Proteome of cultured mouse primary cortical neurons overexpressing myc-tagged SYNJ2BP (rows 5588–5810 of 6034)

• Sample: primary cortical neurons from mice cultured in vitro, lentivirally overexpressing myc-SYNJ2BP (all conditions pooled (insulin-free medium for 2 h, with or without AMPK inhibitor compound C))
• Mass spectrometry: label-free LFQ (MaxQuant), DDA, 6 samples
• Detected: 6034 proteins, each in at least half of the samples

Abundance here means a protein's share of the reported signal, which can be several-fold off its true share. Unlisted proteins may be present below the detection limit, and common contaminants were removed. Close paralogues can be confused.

| rank | gene | protein id | description | amount (ppm) | seen in |
| --- | --- | --- | --- | --- | --- |
| 5588 | Ldlr | P35951 | Low-density lipoprotein receptor | 8.3 | 3/6 |
| 5589 | Abcd2 | Q61285 | ATP-binding cassette sub-family D member 2 | 8.3 | 3/6 |
| 5590 | Ptp4a3 | Q9D658 | Protein tyrosine phosphatase type IVA 3 | 8.3 | 6/6 |
| 5591 | Gna12 | P27600 | Guanine nucleotide-binding protein subunit alpha-12 | 8.3 | 5/6 |
| 5592 | Dph2 | Q9CR25 | 2-(3-amino-3-carboxypropyl)histidine synthase subunit 2 | 8.3 | 5/6 |
| 5593 | TMEM229B | Q8BFQ2 | Transmembrane protein 229B | 8.3 | 5/6 |
| 5594 | Prss12 | O08762 | Neurotrypsin | 8.3 | 5/6 |
| 5595 | Sema4f | Q9Z123 | Semaphorin-4F | 8.3 | 4/6 |
| 5596 | Dcaf1 | Q80TR8 | DDB1- and CUL4-associated factor 1 | 8.3 | 6/6 |
| 5597 | Nectin3 | Q9JLB9 | Nectin-3 | 8.3 | 3/6 |
| 5598 | Telo2 | Q9DC40 | Telomere length regulation protein TEL2 homolog | 8.2 | 6/6 |
| 5599 | Slc25a44 | Q8BGF9 | Solute carrier family 25 member 44 | 8.2 | 4/6 |
| 5600 | Bhlhe23/Bhlhe22 | Q8BGW3 | Class E basic helix-loop-helix protein 23 | 8.2 | 4/6 |
| 5601 | Trabd | Q99JY4 | TraB domain-containing protein | 8.2 | 4/6 |
| 5602 | Htra1 | Q9R118 | Serine protease HTRA1 | 8.2 | 6/6 |
| 5603 | Znf580 | Q9DB38 | Zinc finger protein 580 | 8.2 | 5/6 |
| 5604 | Tacc1 | Q6Y685 | Transforming acidic coiled-coil-containing protein 1 | 8.2 | 6/6 |
| 5605 | Dph5 | Q9CWQ0 | Diphthine methyl ester synthase | 8.2 | 6/6 |
| 5606 | Pdcd2 | P46718 | Programmed cell death protein 2 | 8.2 | 6/6 |
| 5607 | Iqsec3 | Q3TES0 | IQ motif and SEC7 domain-containing protein 3 | 8.1 | 6/6 |
| 5608 | Mettl26 | Q9DCS2 | Methyltransferase-like 26 | 8.1 | 3/6 |
| 5609 | Rgs10 | Q9CQE5 | Regulator of G-protein signaling 10 | 8.1 | 4/6 |
| 5610 | Glce | Q9EPS3 | D-glucuronyl C5-epimerase | 8.1 | 4/6 |
| 5611 | Rbm34 | Q8C5L7 | RNA-binding protein 34 | 8.1 | 4/6 |
| 5612 | Mnt | O08789 | Max-binding protein MNT | 8.1 | 5/6 |
| 5613 | Runx1t1/Cbfa2t3 | Q61909 | Protein CBFA2T1 | 8 | 4/6 |
| 5614 | Uxs1 | Q91XL3 | UDP-glucuronic acid decarboxylase 1 | 8 | 4/6 |
| 5615 | Dcun1d5 | Q9CXV9 | DCN1-like protein 5 | 8 | 6/6 |
| 5616 | Znf48 | Q3US17 | Zinc finger protein 48 | 8 | 6/6 |
| 5617 | Tefm | Q5SSK3 | Transcription elongation factor, mitochondrial | 8 | 5/6 |
| 5618 | Marchf1 | Q6NZQ8 | E3 ubiquitin-protein ligase MARCHF1 | 8 | 4/6 |
| 5619 | Kazn | Q69ZS8 | Kazrin | 8 | 6/6 |
| 5620 | Casp7 | P97864 | Caspase-7 | 8 | 6/6 |
| 5621 | Rhbdd3 | Q8BP97 | Rhomboid domain-containing protein 3 | 8 | 6/6 |
| 5622 | Ncapg | E9PWG6 | Non-SMC condensin I complex, subunit G | 8 | 5/6 |
| 5623 | Fam174a | Q9D3L0 | Membrane protein FAM174A | 7.9 | 4/6 |
| 5624 | Znf704 | Q9ERQ3 | Zinc finger protein 704 | 7.9 | 3/6 |
| 5625 | Nlgn1 | Q99K10 | Neuroligin-1 | 7.9 | 4/6 |
| 5626 | Tnfrsf21 | Q9EPU5 | Tumor necrosis factor receptor superfamily member 21 | 7.9 | 6/6 |
| 5627 | Sike1 | Q9CPR7 | Suppressor of IKBKE 1 | 7.9 | 4/6 |
| 5628 | Stxbp6 | Q8R3T5 | Syntaxin-binding protein 6 | 7.9 | 5/6 |
| 5629 | Focad | A2AKG8 | Focadhesin | 7.9 | 5/6 |
| 5630 | Sema6d | Q76KF0 | Semaphorin-6D | 7.9 | 6/6 |
| 5631 | Mmp17 | Q9R0S3 | Matrix metalloproteinase-17 | 7.9 | 4/6 |
| 5632 | Fastkd5 | Q7TMV3 | FAST kinase domain-containing protein 5, mitochondrial | 7.9 | 4/6 |
| 5633 | Nsmce3 | Q9CPR8 | Non-structural maintenance of chromosomes element 3 homolog | 7.9 | 5/6 |
| 5634 | Nicn1 | Q9CQM0 | Nicolin-1 | 7.9 | 4/6 |
| 5635 | Kcnab2 | P62482 | Voltage-gated potassium channel subunit beta-2 | 7.8 | 6/6 |
| 5636 | Dolk | Q8R2Y3 | Dolichol kinase | 7.8 | 6/6 |
| 5637 | B2m | P01887 | Beta-2-microglobulin | 7.8 | 4/6 |
| 5638 | Slc25a40 | Q8BGP6 | Mitochondrial glutathione transporter SLC25A40 | 7.8 | 6/6 |
| 5639 | Brpf1 | B2RRD7 | Peregrin | 7.8 | 4/6 |
| 5640 | Setd1a | E9PYH6 | Histone-lysine N-methyltransferase SETD1A | 7.8 | 5/6 |
| 5641 | Phrf1 | A6H619 | PHD and RING finger domain-containing protein 1 | 7.8 | 5/6 |
| 5642 | Helz | Q6DFV5 | Probable helicase with zinc finger domain | 7.8 | 4/6 |
| 5643 | Ppwd1 | Q8CEC6 | Peptidylprolyl isomerase domain and WD repeat-containing protein 1 | 7.8 | 5/6 |
| 5644 | Arhgef10l | A2AWP8 | Rho guanine nucleotide exchange factor 10-like protein | 7.8 | 6/6 |
| 5645 | Tmppe | D3Z286 | Transmembrane protein with metallophosphoesterase domain | 7.7 | 5/6 |
| 5646 | Nhlrc2 | Q8BZW8 | NHL repeat-containing protein 2 | 7.7 | 4/6 |
| 5647 | Tut4 | B2RX14 | Terminal uridylyltransferase 4 | 7.7 | 5/6 |
| 5648 | Amdhd2 | Q8JZV7 | N-acetylglucosamine-6-phosphate deacetylase | 7.7 | 5/6 |
| 5649 | Kdm2b | Q6P1G2 | Lysine-specific demethylase 2B | 7.7 | 6/6 |
| 5650 | Nmnat1 | Q9EPA7 | Nicotinamide/nicotinic acid mononucleotide adenylyltransferase 1 | 7.7 | 6/6 |
| 5651 | Gabpa | Q00422 | GA-binding protein alpha chain | 7.7 | 5/6 |
| 5652 | Kcnd3 | Q9Z0V1 | A-type voltage-gated potassium channel KCND3 | 7.7 | 4/6 |
| 5653 | Gbe1 | Q9D6Y9 | 1,4-alpha-glucan-branching enzyme | 7.7 | 6/6 |
| 5654 | Hdac3 | O88895 | Histone deacetylase 3 | 7.6 | 4/6 |
| 5655 | Chd8 | Q09XV5 | Chromodomain-helicase-DNA-binding protein 8 | 7.6 | 5/6 |
| 5656 | Thada | A8C756 | tRNA (32-2'-O)-methyltransferase regulator THADA | 7.6 | 6/6 |
| 5657 | Tpk1 | Q9R0M5 | Thiamine pyrophosphokinase 1 | 7.6 | 4/6 |
| 5658 | Hook2 | Q7TMK6 | Protein Hook homolog 2 | 7.6 | 6/6 |
| 5659 | Them6 | Q80ZW2 | Protein THEM6 | 7.6 | 6/6 |
| 5660 | Pcdhgb6 | Q91XX4 | Protocadherin gamma B6 | 7.6 | 4/6 |
| 5661 | LRWD1 | Q8BUI3 | Leucine-rich repeat and WD repeat-containing protein 1 | 7.5 | 6/6 |
| 5662 | Lgi1 | Q9JIA1 | Leucine-rich glioma-inactivated protein 1 | 7.5 | 4/6 |
| 5663 | Nup42 | Q8CIC2 | Nucleoporin NUP42 | 7.5 | 6/6 |
| 5664 | Wnt7b | P28047 | Protein Wnt-7b | 7.5 | 4/6 |
| 5665 | Cntn3 | Q07409 | Contactin-3 | 7.5 | 5/6 |
| 5666 | Srebf2 | Q3U1N2 | Sterol regulatory element-binding protein 2 | 7.5 | 6/6 |
| 5667 | Uevld | Q3U1V6 | Ubiquitin-conjugating enzyme E2 variant 3 | 7.5 | 5/6 |
| 5668 | Epc2 | Q8C0I4 | Enhancer of polycomb homolog 2 | 7.5 | 6/6 |
| 5669 | Dhx37 | Q6NZL1 | DEAH (Asp-Glu-Ala-His) box polypeptide 37 | 7.5 | 6/6 |
| 5670 | Bach2 | P97303 | Transcription regulator protein BACH2 | 7.5 | 4/6 |
| 5671 | Kctd18 | E0CZ26 | Potassium channel tetramerisation domain containing 18 | 7.4 | 5/6 |
| 5672 | Pgbd5 | D3YZI9 | PiggyBac transposable element-derived protein 5 | 7.4 | 6/6 |
| 5673 | QNG1 | G3X8U3 | Queuosine 5'-phosphate N-glycosylase/hydrolase | 7.4 | 5/6 |
| 5674 | Hook1 | Q8BIL5 | Protein Hook homolog 1 | 7.4 | 4/6 |
| 5675 | Cep41 | Q99NF3 | Centrosomal protein of 41 kDa | 7.4 | 4/6 |
| 5676 | Scarb1 | Q61009 | Scavenger receptor class B member 1 | 7.4 | 6/6 |
| 5677 | Prkx | Q922R0 | cAMP-dependent protein kinase catalytic subunit PRKX | 7.4 | 3/6 |
| 5678 | Tada3 | Q8R0L9 | Transcriptional adapter 3 | 7.3 | 4/6 |
| 5679 | Selenoh | Q3UQA7 | Selenoprotein H | 7.3 | 4/6 |
| 5680 | Sobp | Q0P5V2 | Sine oculis-binding protein homolog | 7.3 | 5/6 |
| 5681 | Micall1 | Q8BGT6 | MICAL-like protein 1 | 7.3 | 3/6 |
| 5682 | Racgap1 | Q9WVM1 | Rac GTPase-activating protein 1 | 7.3 | 6/6 |
| 5683 | Mgat5b | Q765H6 | Alpha-1,6-mannosylglycoprotein 6-beta-N-acetylglucosaminyltransferase B | 7.3 | 3/6 |
| 5684 | Fkbp10 | Q61576 | Peptidyl-prolyl cis-trans isomerase FKBP10 | 7.3 | 6/6 |
| 5685 | Fam50a | Q9WV03 | Protein FAM50A | 7.3 | 3/6 |
| 5686 | Fchsd1 | Q6PFY1 | F-BAR and double SH3 domains protein 1 | 7.3 | 5/6 |
| 5687 | Thap11 | Q9JJD0 | THAP domain-containing protein 11 | 7.3 | 6/6 |
| 5688 | Fbxo30 | Q8BJL1 | F-box only protein 30 | 7.3 | 4/6 |
| 5689 | Bnip3 | O55003 | BCL2/adenovirus E1B 19 kDa protein-interacting protein 3 | 7.2 | 4/6 |
| 5690 | Psmd10 | Q9Z2X2 | 26S proteasome non-ATPase regulatory subunit 10 | 7.2 | 4/6 |
| 5691 | Faxc | Q3UMF9 | Failed axon connections homolog | 7.2 | 5/6 |
| 5692 | Ppp1r16a | Q923M0 | Protein phosphatase 1 regulatory subunit 16A | 7.2 | 4/6 |
| 5693 | Iqsec2 | Q5DU25 | IQ motif and SEC7 domain-containing protein 2 | 7.2 | 5/6 |
| 5694 | Atp9b | P98195 | Probable phospholipid-transporting ATPase IIB | 7.2 | 5/6 |
| 5695 | Tpmt | O55060 | Thiopurine S-methyltransferase | 7.2 | 6/6 |
| 5696 | Map3k4 | O08648 | Mitogen-activated protein kinase kinase kinase 4 | 7.2 | 5/6 |
| 5697 | Ace | P09470 | Angiotensin-converting enzyme | 7.2 | 5/6 |
| 5698 | Rras | P10833 | Ras-related protein R-Ras | 7.2 | 6/6 |
| 5699 | Actr5 | Q80US4 | Actin-related protein 5 | 7.1 | 3/6 |
| 5700 | Tram1 | Q91V04 | Translocating chain-associated membrane protein 1 | 7.1 | 5/6 |
| 5701 | Selenbp2/Selenbp1 | Q63836 | Selenium-binding protein 2 | 7.1 | 4/6 |
| 5702 | Pygl | Q9ET01 | Glycogen phosphorylase, liver form | 7.1 | 4/6 |
| 5703 | Cactin | Q9CS00 | Splicing factor Cactin | 7.1 | 6/6 |
| 5704 | Naa20 | P61600 | N-alpha-acetyltransferase 20 | 7.1 | 6/6 |
| 5705 | Med9 | Q8VCS6 | Mediator of RNA polymerase II transcription subunit 9 | 7 | 4/6 |
| 5706 | Zfand5 | O88878 | AN1-type zinc finger protein 5 | 7 | 4/6 |
| 5707 | Sgsm3 | Q8VCZ6 | Small G protein signaling modulator 3 | 7 | 4/6 |
| 5708 | Gusb | P12265 | Beta-glucuronidase | 7 | 5/6 |
| 5709 | Cdk12 | Q14AX6 | Cyclin-dependent kinase 12 | 7 | 4/6 |
| 5710 | Sypl1 | O09117 | Synaptophysin-like protein 1 | 7 | 6/6 |
| 5711 | Mlip | Q5FW52 | Muscular LMNA-interacting protein | 7 | 4/6 |
| 5712 | Tatdn1 | Q6P8M1 | Deoxyribonuclease TATDN1 | 6.9 | 5/6 |
| 5713 | Kcnq5 | Q9JK45 | Potassium voltage-gated channel subfamily KQT member 5 | 6.9 | 4/6 |
| 5714 | Pde1a | Q61481 | Dual specificity calcium/calmodulin-dependent 3',5'-cyclic nucleotide phosphodiesterase 1A | 6.9 | 4/6 |
| 5715 | Mkln1 | O89050 | Muskelin | 6.9 | 5/6 |
| 5716 | Stat1 | P42225 | Signal transducer and activator of transcription 1 | 6.9 | 3/6 |
| 5717 | Galns | Q571E4 | N-acetylgalactosamine-6-sulfatase | 6.9 | 4/6 |
| 5718 | Sphkap | Q6NSW3 | A-kinase anchor protein SPHKAP | 6.9 | 4/6 |
| 5719 | Ift25 | Q9D6H2 | Intraflagellar transport protein 25 homolog | 6.9 | 4/6 |
| 5720 | Ube2j2 | Q6P073 | Ubiquitin-conjugating enzyme E2 J2 | 6.8 | 4/6 |
| 5721 | Wars2 | Q9CYK1 | Tryptophan--tRNA ligase, mitochondrial | 6.8 | 3/6 |
| 5722 | Znf318 | Q99PP2 | Zinc finger protein 318 | 6.8 | 4/6 |
| 5723 | Ap4b1 | Q9WV76 | AP-4 complex subunit beta-1 | 6.8 | 4/6 |
| 5724 | Taf4 | A0A2I3BPN6 | TATA-box binding protein associated factor 4 | 6.8 | 4/6 |
| 5725 | Fmn2 | Q9JL04 | Formin-2 | 6.8 | 3/6 |
| 5726 | Sppl2a | Q9JJF9 | Signal peptide peptidase-like 2A | 6.8 | 3/6 |
| 5727 | Sec24a | Q3U2P1 | Protein transport protein Sec24A | 6.8 | 6/6 |
| 5728 | Epha3 | P29319 | Ephrin type-A receptor 3 | 6.7 | 4/6 |
| 5729 | Tdp1 | Q8BJ37 | Tyrosyl-DNA phosphodiesterase 1 | 6.7 | 3/6 |
| 5730 | Kirrel3 | Q8BR86 | Kin of IRRE-like protein 3 | 6.7 | 5/6 |
| 5731 | Afg2b | A0A7N9VSG0 | ATPase family gene 2 protein homolog B | 6.7 | 6/6 |
| 5732 | Snx24 | Q9CRB0 | Sorting nexin-24 | 6.7 | 6/6 |
| 5733 | B4gat1 | Q8BWP8 | Beta-1,4-glucuronyltransferase 1 | 6.7 | 5/6 |
| 5734 | Taf5l | Q91WQ5 | TAF5-like RNA polymerase II p300/CBP-associated factor-associated factor 65 kDa subunit 5L | 6.6 | 5/6 |
| 5735 | C9orf72 | Q6DFW0 | Guanine nucleotide exchange factor C9orf72 homolog | 6.6 | 6/6 |
| 5736 | Foxk1 | P42128 | Forkhead box protein K1 | 6.6 | 3/6 |
| 5737 | Rpap1 | Q80TE0 | RNA polymerase II-associated protein 1 | 6.6 | 6/6 |
| 5738 | Miga2 | Q8BK03 | Mitoguardin 2 | 6.6 | 3/6 |
| 5739 | Epg5 | Q80TA9 | Ectopic P granules protein 5 homolog | 6.6 | 5/6 |
| 5740 | Sema4d | O09126 | Semaphorin-4D | 6.6 | 4/6 |
| 5741 | Cyld | Q80TQ2 | Ubiquitin carboxyl-terminal hydrolase CYLD | 6.6 | 4/6 |
| 5742 | Trmt2a | Q8BNV1 | tRNA (uracil-5-)-methyltransferase homolog A | 6.6 | 6/6 |
| 5743 | Zfp358 | E9Q8M1 | Zinc finger protein 358 | 6.5 | 4/6 |
| 5744 | Ntpcr | Q9CQA9 | Cancer-related nucleoside-triphosphatase homolog | 6.5 | 3/6 |
| 5745 | Pet100 | P0DJE0 | Protein PET100 homolog, mitochondrial | 6.5 | 3/6 |
| 5746 | Otulin | Q3UCV8 | Ubiquitin thioesterase otulin | 6.4 | 5/6 |
| 5747 | Coq5 | Q9CXI0 | 2-methoxy-6-polyprenyl-1,4-benzoquinol methylase, mitochondrial | 6.4 | 3/6 |
| 5748 | Ddx10 | Q80Y44 | Probable ATP-dependent RNA helicase DDX10 | 6.4 | 4/6 |
| 5749 | Ezh2 | Q61188 | Histone-lysine N-methyltransferase EZH2 | 6.4 | 4/6 |
| 5750 | Papola | Q61183 | Poly(A) polymerase alpha | 6.4 | 4/6 |
| 5751 | Zbtb8os | Q505B7 | Protein archease | 6.4 | 3/6 |
| 5752 | Stom | P54116 | Stomatin | 6.4 | 3/6 |
| 5753 | Dhps | Q3TXU5 | Deoxyhypusine synthase | 6.3 | 6/6 |
| 5754 | Ing1 | Q9QXV3 | Inhibitor of growth protein 1 | 6.3 | 5/6 |
| 5755 | Rc3h2 | P0C090 | Roquin-2 | 6.3 | 5/6 |
| 5756 | Ntsr1 | O88319 | Neurotensin receptor type 1 | 6.3 | 4/6 |
| 5757 | Mrfap1 | Q9CQL7 | MORF4 family-associated protein 1 | 6.3 | 3/6 |
| 5758 | Supt20h | Q7TT00 | Transcription factor SPT20 homolog | 6.3 | 6/6 |
| 5759 | Jun | P05627 | Transcription factor Jun | 6.2 | 3/6 |
| 5760 | Znf593 | Q9DB42 | Zinc finger protein 593 | 6.2 | 4/6 |
| 5761 | Ift140 | E9PY46 | Intraflagellar transport protein 140 homolog | 6.1 | 6/6 |
| 5762 | Lamb2 | Q61292 | Laminin subunit beta-2 | 6.1 | 5/6 |
| 5763 | Rcl1 | Q9JJT0 | RNA 3'-terminal phosphate cyclase-like protein | 6.1 | 3/6 |
| 5764 | Ttpal | Q9D3D0 | Alpha-tocopherol transfer protein-like | 6.1 | 6/6 |
| 5765 | Ngly1 | Q9JI78 | Peptide-N(4)-(N-acetyl-beta-glucosaminyl)asparagine amidase | 6.1 | 3/6 |
| 5766 | Igdcc4 | Q9EQS9 | Immunoglobulin superfamily DCC subclass member 4 | 6.1 | 4/6 |
| 5767 | Slitrk3 | Q810B9 | SLIT and NTRK-like protein 3 | 6.1 | 6/6 |
| 5768 | Pfkfb4 | Q6DTY7 | 6-phosphofructo-2-kinase/fructose-2,6-bisphosphatase 4 | 6.1 | 4/6 |
| 5769 | Slx9 | P58468 | Ribosome biogenesis protein SLX9 homolog | 6.1 | 4/6 |
| 5770 | Rimbp2 | Q80U40 | RIMS-binding protein 2 | 6 | 5/6 |
| 5771 | B3gat1 | Q9CW73 | Galactosylgalactosylxylosylprotein 3-beta-glucuronosyltransferase 1 | 6 | 4/6 |
| 5772 | Rpe | Q8VEE0 | Ribulose-phosphate 3-epimerase | 6 | 4/6 |
| 5773 | Smc6 | Q924W5 | Structural maintenance of chromosomes protein 6 | 6 | 5/6 |
| 5774 | Stoml1 | Q8CI66 | Stomatin-like protein 1 | 6 | 5/6 |
| 5775 | Nt5m | Q8VCE6 | 5'(3')-deoxyribonucleotidase, mitochondrial | 6 | 6/6 |
| 5776 | Clcn7 | O70496 | H(+)/Cl(-) exchange transporter 7 | 6 | 3/6 |
| 5777 | Gnptab | Q69ZN6 | N-acetylglucosamine-1-phosphotransferase subunits alpha/beta | 6 | 5/6 |
| 5778 | Bag4 | Q8CI61 | BAG family molecular chaperone regulator 4 | 6 | 4/6 |
| 5779 | Wdr35 | Q8BND3 | WD repeat-containing protein 35 | 5.9 | 5/6 |
| 5780 | Polr3a | B2RXC6 | DNA-directed RNA polymerase | 5.9 | 4/6 |
| 5781 | Pcif1 | P59114 | mRNA (2'-O-methyladenosine-N(6)-)-methyltransferase | 5.9 | 5/6 |
| 5782 | Tmem94 | Q7TSH8 | Transmembrane protein 94 | 5.9 | 3/6 |
| 5783 | Mettl1 | Q9Z120 | tRNA (guanine-N(7)-)-methyltransferase | 5.9 | 3/6 |
| 5784 | Kxd1 | E9Q4P0 | KxDL motif-containing protein 1 | 5.9 | 4/6 |
| 5785 | Cdk19/Cdk8 | Q8BWD8 | Cyclin-dependent kinase 19 | 5.9 | 4/6 |
| 5786 | Mdga1 | Q0PMG2 | MAM domain-containing glycosylphosphatidylinositol anchor protein 1 | 5.9 | 3/6 |
| 5787 | Adcy8 | P97490 | Adenylate cyclase type 8 | 5.9 | 4/6 |
| 5788 | Bclaf3 | A2AG58 | BCLAF1 and THRAP3 family member 3 | 5.9 | 4/6 |
| 5789 | Ctu1 | Q99J10 | Cytoplasmic tRNA 2-thiolation protein 1 | 5.8 | 3/6 |
| 5790 | Cdc27 | A2A6Q5 | Cell division cycle protein 27 homolog | 5.8 | 3/6 |
| 5791 | Qpctl | Q8BH73 | Glutaminyl-peptide cyclotransferase-like protein | 5.7 | 3/6 |
| 5792 | Erbin | Q80TH2 | Erbin | 5.7 | 6/6 |
| 5793 | Mid1ip1 | Q9CQ20 | Mid1-interacting protein 1 | 5.7 | 3/6 |
| 5794 | Wapl | Q65Z40 | Wings apart-like protein homolog | 5.7 | 4/6 |
| 5795 | Pak4 | Q8BTW9 | Serine/threonine-protein kinase PAK 4 | 5.7 | 5/6 |
| 5796 | Kiaa0319 | Q5SZV5 | Dyslexia-associated protein KIAA0319 homolog | 5.7 | 4/6 |
| 5797 | Med15 | Q924H2 | Mediator of RNA polymerase II transcription subunit 15 | 5.7 | 6/6 |
| 5798 | Patz1 | Q5NBY9 | POZ (BTB) and AT hook-containing zinc finger 1 | 5.7 | 4/6 |
| 5799 | Fbxl19 | Q6PB97 | F-box/LRR-repeat protein 19 | 5.7 | 4/6 |
| 5800 | Adam9 | Q61072 | Disintegrin and metalloproteinase domain-containing protein 9 | 5.7 | 3/6 |
| 5801 | Ube3b | Q9ES34 | Ubiquitin-protein ligase E3B | 5.7 | 4/6 |
| 5802 | Vhl | P40338 | von Hippel-Lindau disease tumor suppressor | 5.6 | 3/6 |
| 5803 | Pkig | O70139 | cAMP-dependent protein kinase inhibitor gamma | 5.6 | 3/6 |
| 5804 | Xpc | P51612 | DNA repair protein complementing XP-C cells homolog | 5.6 | 6/6 |
| 5805 | Atg13 | Q91YI1 | Autophagy-related protein 13 | 5.6 | 4/6 |
| 5806 | Dgkd | E9PUQ8 | Diacylglycerol kinase delta | 5.5 | 3/6 |
| 5807 | Bnip2 | O54940 | BCL2/adenovirus E1B 19 kDa protein-interacting protein 2 | 5.5 | 4/6 |
| 5808 | Phf8 | Q80TJ7 | Histone lysine demethylase PHF8 | 5.5 | 5/6 |
| 5809 | Gle1 | Q8R322 | mRNA export factor GLE1 | 5.5 | 3/6 |
| 5810 | Cblb | Q3TTA7 | E3 ubiquitin-protein ligase CBL-B | 5.5 | 4/6 |